== Os02g0236000 (Aspartate aminotransferase) in Oryza sativa ==

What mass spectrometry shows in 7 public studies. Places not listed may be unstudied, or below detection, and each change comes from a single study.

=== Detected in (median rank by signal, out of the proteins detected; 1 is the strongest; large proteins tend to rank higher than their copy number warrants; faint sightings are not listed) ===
* seed | no. 310 of 6000 (1 study)
* cultured cells | no. 200 of 1900 (1 study)
* leaf | no. 1200 of 7500 (3 studies, 450 to 1200)
* shoot | no. 2700 of 4300 (1 study)
* seedling | no. 2700 of 4200 (1 study)
* shoot (Oryza sativa with Rhizoctonia solani) | no. 2800 of 4300 (1 study)

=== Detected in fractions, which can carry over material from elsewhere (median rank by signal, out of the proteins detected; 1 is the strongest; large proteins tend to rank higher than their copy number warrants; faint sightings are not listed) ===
* mature grain, starch granules | no. 220 of 1200 (1 study)

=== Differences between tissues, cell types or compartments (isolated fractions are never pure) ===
* seed vs leaf, in Oryza sativa: 2x higher (n=3)